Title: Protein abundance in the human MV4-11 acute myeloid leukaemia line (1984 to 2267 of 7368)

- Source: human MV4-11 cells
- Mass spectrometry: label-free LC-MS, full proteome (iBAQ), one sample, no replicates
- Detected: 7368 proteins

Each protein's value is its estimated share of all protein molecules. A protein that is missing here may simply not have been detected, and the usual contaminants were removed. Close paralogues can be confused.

1984. UHRF1, E3 ubiquitin-protein ligase UHRF1 [60 ppm]
1985. MRPL47, Large ribosomal subunit protein uL29m [60 ppm]
1986. DHODH, Dihydroorotate dehydrogenase (quinone), mitochondrial [59 ppm]
1987. NUDT3, Diphosphoinositol polyphosphate phosphohydrolase 1 [59 ppm]
1988. BASP1, Brain acid soluble protein 1 [59 ppm]
1989. SHPK, Sedoheptulokinase [59 ppm]
1990. SLC25A19, Mitochondrial thiamine pyrophosphate carrier [59 ppm]
1991. PRPSAP1, Phosphoribosyl pyrophosphate synthase-associated protein 1 [59 ppm]
1992. NUP88, Nuclear pore complex protein Nup88 [59 ppm]
1993. KPNA4, Importin subunit alpha-3 [59 ppm]
1994. HEXA, Beta-hexosaminidase subunit alpha [59 ppm]
1995. MRPS28, Small ribosomal subunit protein bS1m [59 ppm]
1996. NDUFAF4, NADH dehydrogenase [ubiquinone] 1 alpha subcomplex assembly factor 4 [59 ppm]
1997. PAIP1, Polyadenylate-binding protein-interacting protein 1 [59 ppm]
1998. COPG2, Coatomer subunit gamma-2 [59 ppm]
1999. HSD17B11, Estradiol 17-beta-dehydrogenase 11 [59 ppm]
2000. RAB5IF, GEL complex subunit OPTI [59 ppm]
2001. RFC2, Replication factor C subunit 2 [59 ppm]
2002. CAPZA2, F-actin-capping protein subunit alpha-2 [59 ppm]
2003. MRPS2, Small ribosomal subunit protein uS2m [59 ppm]
2004. WDFY1, WD repeat and FYVE domain-containing protein 1 [59 ppm]
2005. ASH2L, Set1/Ash2 histone methyltransferase complex subunit ASH2 [59 ppm]
2006. ACBD3, Golgi resident protein GCP60 [59 ppm]
2007. DHRS7, Dehydrogenase/reductase SDR family member 7 [58 ppm]
2008. CYBA, Cytochrome b-245 light chain [58 ppm]
2009. NXF1, Nuclear RNA export factor 1 [58 ppm]
2010. AAMDC, Mth938 domain-containing protein [58 ppm]
2011. BTK, Tyrosine-protein kinase BTK [58 ppm]
2012. RAB32, Ras-related protein Rab-32 [58 ppm]
2013. SMAD2, Mothers against decapentaplegic homolog 2 [58 ppm]
2014. MRPS16, Small ribosomal subunit protein bS16m [58 ppm]
2015. STUB1, E3 ubiquitin-protein ligase CHIP [58 ppm]
2016. TXNRD2, Thioredoxin reductase 2, mitochondrial [58 ppm]
2017. LAMTOR1, Ragulator complex protein LAMTOR1 [58 ppm]
2018. DNM1L, Dynamin-1-like protein [58 ppm]
2019. RPP25, Ribonuclease P protein subunit p25 [58 ppm]
2020. THOC1, THO complex subunit 1 [58 ppm]
2021. EPS15L1, Epidermal growth factor receptor substrate 15-like 1 [58 ppm]
2022. POP1, Ribonucleases P/MRP protein subunit POP1 [58 ppm]
2023. TSSC4, U5 small nuclear ribonucleoprotein TSSC4 [58 ppm]
2024. DOCK8, Dedicator of cytokinesis protein 8 [58 ppm]
2025. C9orf78, Splicing factor C9orf78 [58 ppm]
2026. NMI, N-myc-interactor [58 ppm]
2027. HDHD2, Haloacid dehalogenase-like hydrolase domain-containing protein 2 [58 ppm]
2028. DYNLRB1/DYNLRB2, Dynein light chain roadblock-type 1 [58 ppm]
2029. MGAT2, Alpha-1,6-mannosyl-glycoprotein 2-beta-N-acetylglucosaminyltransferase [58 ppm]
2030. ELOVL1, Very long chain fatty acid elongase 1 [58 ppm]
2031. PCYT1A, Choline-phosphate cytidylyltransferase A [58 ppm]
2032. CCS, Copper chaperone for superoxide dismutase [58 ppm]
2033. AARSD1, Alanyl-tRNA editing protein Aarsd1 [57 ppm]
2034. FAM98B, Protein FAM98B [57 ppm]
2035. COA4, Cytochrome c oxidase assembly factor 4 homolog, mitochondrial [57 ppm]
2036. FAM210A, Protein FAM210A [57 ppm]
2037. VPS26B, Vacuolar protein sorting-associated protein 26B [57 ppm]
2038. IGF2R, Cation-independent mannose-6-phosphate receptor [57 ppm]
2039. GM2A, Ganglioside GM2 activator [57 ppm]
2040. MTCH1, Mitochondrial carrier homolog 1 [57 ppm]
2041. NIPSNAP1, Protein NipSnap homolog 1 [57 ppm]
2042. AP3S1, AP-3 complex subunit sigma-1 [57 ppm]
2043. MRPS5, Small ribosomal subunit protein uS5m [57 ppm]
2044. GNA13, Guanine nucleotide-binding protein subunit alpha-13 [57 ppm]
2045. PRPF6, Pre-mRNA-processing factor 6 [57 ppm]
2046. IRF8, Interferon regulatory factor 8 [57 ppm]
2047. NDC1, Nucleoporin NDC1 [57 ppm]
2048. TRAPPC4, Trafficking protein particle complex subunit 4 [57 ppm]
2049. MRPS35, Small ribosomal subunit protein mS35 [56 ppm]
2050. RNF114, E3 ubiquitin-protein ligase RNF114 [56 ppm]
2051. GSTZ1, Maleylacetoacetate isomerase [56 ppm]
2052. CREG1, Protein CREG1 [56 ppm]
2053. NDUFA13, NADH dehydrogenase [ubiquinone] 1 alpha subcomplex subunit 13 [56 ppm]
2054. GRPEL1, GrpE protein homolog 1, mitochondrial [56 ppm]
2055. CNOT3, CCR4-NOT transcription complex subunit 3 [56 ppm]
2056. SEPHS1, Selenide, water dikinase 1 [56 ppm]
2057. ACYP1, Acylphosphatase-1 [56 ppm]
2058. SUN2, SUN domain-containing protein 2 [56 ppm]
2059. NIF3L1, NIF3-like protein 1 [56 ppm]
2060. PLCG2, 1-phosphatidylinositol 4,5-bisphosphate phosphodiesterase gamma-2 [56 ppm]
2061. PRPF4, U4/U6 small nuclear ribonucleoprotein Prp4 [56 ppm]
2062. MARCHF5, E3 ubiquitin-protein ligase MARCHF5 [56 ppm]
2063. ABI1, Abl interactor 1 [56 ppm]
2064. GLUL, Glutamine synthetase [56 ppm]
2065. PPP2R5E, Serine/threonine-protein phosphatase 2A 56 kDa regulatory subunit epsilon isoform [56 ppm]
2066. ACOT8, Acyl-coenzyme A thioesterase 8 [56 ppm]
2067. SPTBN1, Spectrin beta chain, non-erythrocytic 1 [56 ppm]
2068. RBM10, RNA-binding protein 10 [56 ppm]
2069. NDUFS7, NADH dehydrogenase [ubiquinone] iron-sulfur protein 7, mitochondrial [56 ppm]
2070. DUS3L, tRNA-dihydrouridine(47) synthase [NAD(P)(+)]-like [56 ppm]
2071. PNKP, Bifunctional polynucleotide phosphatase/kinase [55 ppm]
2072. STIM1, Stromal interaction molecule 1 [55 ppm]
2073. BRD4, Bromodomain-containing protein 4 [55 ppm]
2074. CCDC47, PAT complex subunit CCDC47 [55 ppm]
2075. OXSR1, Serine/threonine-protein kinase OSR1 [55 ppm]
2076. NUP98, Nuclear pore complex protein Nup98-Nup96 [55 ppm]
2077. AP2A2, AP-2 complex subunit alpha-2 [55 ppm]
2078. PNKD, Probable thioesterase PNKD [55 ppm]
2079. SCAMP2, Secretory carrier-associated membrane protein 2 [55 ppm]
2080. DERA, Deoxyribose-phosphate aldolase [55 ppm]
2081. DUSP23, Dual specificity protein phosphatase 23 [55 ppm]
2082. SCRIB, Protein scribble homolog [55 ppm]
2083. CSTF1, Cleavage stimulation factor subunit 1 [55 ppm]
2084. TUBA1C, Tubulin alpha-1C chain [55 ppm]
2085. YKT6, Synaptobrevin homolog YKT6 [55 ppm]
2086. ABCF3, ATP-binding cassette sub-family F member 3 [55 ppm]
2087. PHF6, PHD finger protein 6 [55 ppm]
2088. EML2, Echinoderm microtubule-associated protein-like 2 [55 ppm]
2089. WASH3P/WASH2P/WASHC1, Putative WAS protein family homolog 3 [55 ppm]
2090. TRAPPC1, Trafficking protein particle complex subunit 1 [55 ppm]
2091. TMEM126A, Transmembrane protein 126A [54 ppm]
2092. RING1, E3 ubiquitin-protein ligase RING1 [54 ppm]
2093. TMX3, Protein disulfide-isomerase TMX3 [54 ppm]
2094. TFCP2, Alpha-globin transcription factor CP2 [54 ppm]
2095. GOLT1B, Vesicle transport protein GOT1B [54 ppm]
2096. POLR1D, DNA-directed RNA polymerases I and III subunit RPAC2 [54 ppm]
2097. BRF1, Transcription factor IIIB 90 kDa subunit [54 ppm]
2098. C11orf54, Ester hydrolase C11orf54 [54 ppm]
2099. AP3D1, AP-3 complex subunit delta-1 [54 ppm]
2100. EXOSC5, Exosome complex component RRP46 [54 ppm]
2101. COA7, Cytochrome c oxidase assembly factor 7 [54 ppm]
2102. PSMD14, 26S proteasome non-ATPase regulatory subunit 14 [54 ppm]
2103. EMC4, ER membrane protein complex subunit 4 [54 ppm]
2104. TRNT1, CCA tRNA nucleotidyltransferase 1, mitochondrial [54 ppm]
2105. PTP4A2, Protein tyrosine phosphatase type IVA 2 [54 ppm]
2106. DHPS, Deoxyhypusine synthase [54 ppm]
2107. FECH, Ferrochelatase, mitochondrial [54 ppm]
2108. EXOSC10, Exosome complex component 10 [54 ppm]
2109. WDR12, Ribosome biogenesis protein WDR12 [54 ppm]
2110. MRPS21, Small ribosomal subunit protein bS21m [54 ppm]
2111. HPDL, 4-hydroxyphenylpyruvate dioxygenase-like protein [54 ppm]
2112. TUBB2B, Tubulin beta-2B chain [53 ppm]
2113. GNL3, Guanine nucleotide-binding protein-like 3 [53 ppm]
2114. UFL1, E3 UFM1-protein ligase 1 [53 ppm]
2115. NOC2L, Nucleolar complex protein 2 homolog [53 ppm]
2116. MED20, Mediator of RNA polymerase II transcription subunit 20 [53 ppm]
2117. RRP9, U3 small nucleolar RNA-interacting protein 2 [53 ppm]
2118. POR, NADPH--cytochrome P450 reductase [53 ppm]
2119. LEF1, Lymphoid enhancer-binding factor 1 [53 ppm]
2120. PDS5B, Sister chromatid cohesion protein PDS5 homolog B [53 ppm]
2121. HK2, Hexokinase-2 [53 ppm]
2122. MED18, Mediator of RNA polymerase II transcription subunit 18 [53 ppm]
2123. CTBP2, C-terminal-binding protein 2 [53 ppm]
2124. SSU72, RNA polymerase II subunit A C-terminal domain phosphatase SSU72 [53 ppm]
2125. CDIPT, CDP-diacylglycerol--inositol 3-phosphatidyltransferase [53 ppm]
2126. DCTN4, Dynactin subunit 4 [53 ppm]
2127. PPP2R5A, Serine/threonine-protein phosphatase 2A 56 kDa regulatory subunit alpha isoform [53 ppm]
2128. NKRF, NF-kappa-B-repressing factor [53 ppm]
2129. ZFP36L2, mRNA decay activator protein ZFP36L2 [53 ppm]
2130. AFG2A, ATPase family gene 2 protein homolog A [53 ppm]
2131. TBCE, Tubulin-specific chaperone E [53 ppm]
2132. DOK2, Docking protein 2 [53 ppm]
2133. TYMS, Thymidylate synthase [53 ppm]
2134. AK1, Adenylate kinase isoenzyme 1 [53 ppm]
2135. CUL1, Cullin-1 [53 ppm]
2136. NCAPD2, Condensin complex subunit 1 [53 ppm]
2137. TRMT1, tRNA (guanine(26)-N(2))-dimethyltransferase [53 ppm]
2138. ATF1/CREM, Cyclic AMP-dependent transcription factor ATF-1 [53 ppm]
2139. CNOT9, CCR4-NOT transcription complex subunit 9 [53 ppm]
2140. ZC3HAV1, Zinc finger CCCH-type antiviral protein 1 [52 ppm]
2141. CHD1L, Chromodomain-helicase-DNA-binding protein 1-like [52 ppm]
2142. SPART, Spartin [52 ppm]
2143. ADNP, Activity-dependent neuroprotector homeobox protein [52 ppm]
2144. OPA3, Optic atrophy 3 protein [52 ppm]
2145. NEMF, Ribosome quality control complex subunit NEMF [52 ppm]
2146. ELAC2, Zinc phosphodiesterase ELAC protein 2 [52 ppm]
2147. SLC25A24, Mitochondrial adenyl nucleotide antiporter SLC25A24 [52 ppm]
2148. SFXN4, Sideroflexin-4 [52 ppm]
2149. DCUN1D1, DCN1-like protein 1 [52 ppm]
2150. GGA1, ADP-ribosylation factor-binding protein GGA1 [52 ppm]
2151. NOL7, U3 small nucleolar RNA-associated protein NOL7 [52 ppm]
2152. EMB, Embigin [52 ppm]
2153. OSBP, Oxysterol-binding protein 1 [52 ppm]
2154. RHOT2, Mitochondrial Rho GTPase 2 [52 ppm]
2155. CHMP4A, Charged multivesicular body protein 4a [51 ppm]
2156. STK4, Serine/threonine-protein kinase 4 [51 ppm]
2157. TLE3, Transducin-like enhancer protein 3 [51 ppm]
2158. PCBD2, Pterin-4-alpha-carbinolamine dehydratase 2 [51 ppm]
2159. OTUD6B, Deubiquitinase OTUD6B [51 ppm]
2160. CEPT1, Choline/ethanolaminephosphotransferase 1 [51 ppm]
2161. KRR1, KRR1 small subunit processome component homolog [51 ppm]
2162. HGS, Hepatocyte growth factor-regulated tyrosine kinase substrate [51 ppm]
2163. VAMP3/VAMP2, Vesicle-associated membrane protein 3 [51 ppm]
2164. PECAM1, Platelet endothelial cell adhesion molecule [51 ppm]
2165. NECAP2, Adaptin ear-binding coat-associated protein 2 [51 ppm]
2166. MRPL10, Large ribosomal subunit protein uL10m [51 ppm]
2167. ANAPC7, Anaphase-promoting complex subunit 7 [51 ppm]
2168. MECR, Enoyl-[acyl-carrier-protein] reductase, mitochondrial [51 ppm]
2169. BCAT1, Branched-chain-amino-acid aminotransferase, cytosolic [51 ppm]
2170. PLEC, Plectin [51 ppm]
2171. PPP1R2/PPP1R2B, Protein phosphatase inhibitor 2 [51 ppm]
2172. DIP2B, Disco-interacting protein 2 homolog B [51 ppm]
2173. MRPS11, Small ribosomal subunit protein uS11m [51 ppm]
2174. CLUH, Clustered mitochondria protein homolog [51 ppm]
2175. POLD3, DNA polymerase delta subunit 3 [51 ppm]
2176. ABCB10, ATP-binding cassette sub-family B member 10, mitochondrial [51 ppm]
2177. AARS2, Alanine--tRNA ligase, mitochondrial [51 ppm]
2178. CARS2, Probable cysteine--tRNA ligase, mitochondrial [51 ppm]
2179. MRPL41, Large ribosomal subunit protein mL41 [51 ppm]
2180. AMPD2, AMP deaminase 2 [51 ppm]
2181. RSRC2, Arginine/serine-rich coiled-coil protein 2 [50 ppm]
2182. MAP4, Microtubule-associated protein 4 [50 ppm]
2183. ACSF3, Malonate--CoA ligase ACSF3, mitochondrial [50 ppm]
2184. HOOK3, Protein Hook homolog 3 [50 ppm]
2185. MAP1S, Microtubule-associated protein 1S [50 ppm]
2186. CHCHD2/CHCHD2P9, Coiled-coil-helix-coiled-coil-helix domain-containing protein 2 [50 ppm]
2187. CPSF1, Cleavage and polyadenylation specificity factor subunit 1 [50 ppm]
2188. RO60, RNA-binding protein RO60 [50 ppm]
2189. ADO, 2-aminoethanethiol dioxygenase [50 ppm]
2190. CCDC93, Coiled-coil domain-containing protein 93 [50 ppm]
2191. PNN, Pinin [50 ppm]
2192. CUL5, Cullin-5 [50 ppm]
2193. TAF10, Transcription initiation factor TFIID subunit 10 [50 ppm]
2194. ILVBL, 2-hydroxyacyl-CoA lyase 2 [50 ppm]
2195. TNPO3, Transportin-3 [50 ppm]
2196. MRGBP, MRG/MORF4L-binding protein [50 ppm]
2197. DDX24, ATP-dependent RNA helicase DDX24 [50 ppm]
2198. HDDC2, 5'-deoxynucleotidase HDDC2 [50 ppm]
2199. SHMT1, Serine hydroxymethyltransferase, cytosolic [50 ppm]
2200. SMG9, Nonsense-mediated mRNA decay factor SMG9 [49 ppm]
2201. HPCAL1, Hippocalcin-like protein 1 [49 ppm]
2202. LIG1, DNA ligase 1 [49 ppm]
2203. DOCK6, Dedicator of cytokinesis protein 6 [49 ppm]
2204. TK1, Thymidine kinase, cytosolic [49 ppm]
2205. NUCKS1, Nuclear ubiquitous casein and cyclin-dependent kinase substrate 1 [49 ppm]
2206. DCAF7, DDB1- and CUL4-associated factor 7 [49 ppm]
2207. NFYC, Nuclear transcription factor Y subunit gamma [49 ppm]
2208. RBM22, Pre-mRNA-splicing factor RBM22 [49 ppm]
2209. PES1, Pescadillo homolog [49 ppm]
2210. GOSR2, Golgi SNAP receptor complex member 2 [49 ppm]
2211. NUP205, Nuclear pore complex protein Nup205 [49 ppm]
2212. SHOC2, Leucine-rich repeat protein SHOC-2 [49 ppm]
2213. DHRS7B, Dehydrogenase/reductase SDR family member 7B [49 ppm]
2214. MAP2K1, Dual specificity mitogen-activated protein kinase kinase 1 [49 ppm]
2215. DHFR, Dihydrofolate reductase [49 ppm]
2216. GNL1, Guanine nucleotide-binding protein-like 1 [49 ppm]
2217. FAHD2A, Oxaloacetate tautomerase FAHD2A, mitochondrial [49 ppm]
2218. MSH6, DNA mismatch repair protein Msh6 [49 ppm]
2219. THUMPD3, tRNA (guanine(6)-N(2))-methyltransferase THUMP3 [49 ppm]
2220. PPIE, Peptidyl-prolyl cis-trans isomerase E [49 ppm]
2221. TXLNA, Alpha-taxilin [49 ppm]
2222. ACTMAP, Actin maturation protease [49 ppm]
2223. ALOX5AP, Arachidonate 5-lipoxygenase-activating protein [49 ppm]
2224. LPXN, Leupaxin [49 ppm]
2225. LTV1, Protein LTV1 homolog [49 ppm]
2226. SRRM1, Serine/arginine repetitive matrix protein 1 [49 ppm]
2227. STAT6, Signal transducer and activator of transcription 6 [49 ppm]
2228. TBCD, Tubulin-specific chaperone D [49 ppm]
2229. GMDS, GDP-mannose 4,6 dehydratase [49 ppm]
2230. LRRC40, Leucine-rich repeat-containing protein 40 [48 ppm]
2231. FKBP8, Peptidyl-prolyl cis-trans isomerase FKBP8 [48 ppm]
2232. MSMO1, Methylsterol monooxygenase 1 [48 ppm]
2233. B2M, Beta-2-microglobulin [48 ppm]
2234. NELFCD, Negative elongation factor C/D [48 ppm]
2235. SKP1, S-phase kinase-associated protein 1 [48 ppm]
2236. RNF181, E3 ubiquitin-protein ligase RNF181 [48 ppm]
2237. MT-ND4, NADH-ubiquinone oxidoreductase chain 4 [48 ppm]
2238. XPO5, Exportin-5 [48 ppm]
2239. FBXO7, F-box only protein 7 [48 ppm]
2240. DNAJC2, DnaJ homolog subfamily C member 2 [48 ppm]
2241. BORCS6, BLOC-1-related complex subunit 6 [48 ppm]
2242. RPAP3, RNA polymerase II-associated protein 3 [48 ppm]
2243. SEC16A, Protein transport protein Sec16A [48 ppm]
2244. ATG7, Ubiquitin-like modifier-activating enzyme ATG7 [48 ppm]
2245. SAFB2, Scaffold attachment factor B2 [48 ppm]
2246. NUP133, Nuclear pore complex protein Nup133 [48 ppm]
2247. GGA2, ADP-ribosylation factor-binding protein GGA2 [48 ppm]
2248. DBT, Lipoamide acyltransferase component of branched-chain alpha-keto acid dehydrogenase complex, mitochondrial [48 ppm]
2249. GPAA1, GPI-anchor transamidase component GPAA1 [47 ppm]
2250. ARSA, Arylsulfatase A [47 ppm]
2251. UQCRH, Cytochrome b-c1 complex subunit 6, mitochondrial [47 ppm]
2252. UBE2G2, Ubiquitin-conjugating enzyme E2 G2 [47 ppm]
2253. RABL3, Rab-like protein 3 [47 ppm]
2254. RAB21, Ras-related protein Rab-21 [47 ppm]
2255. RTN1, Reticulon-1 [47 ppm]
2256. GUK1, Guanylate kinase [47 ppm]
2257. ABR, Active breakpoint cluster region-related protein [47 ppm]
2258. BCL2L13, Bcl-2-like protein 13 [47 ppm]
2259. PRKCB, Protein kinase C beta type [47 ppm]
2260. ATP6V0D1, V-type proton ATPase subunit d 1 [47 ppm]
2261. SLC25A15, Mitochondrial ornithine transporter 1 [47 ppm]
2262. CFAP298, Cilia- and flagella-associated protein 298 [47 ppm]
2263. STAT3, Signal transducer and activator of transcription 3 [47 ppm]
2264. STK26, Serine/threonine-protein kinase 26 [47 ppm]
2265. PREB, Guanine nucleotide-exchange factor SEC12 [47 ppm]
2266. VPS25, Vacuolar protein-sorting-associated protein 25 [46 ppm]
2267. SPTLC1, Serine palmitoyltransferase 1 [46 ppm]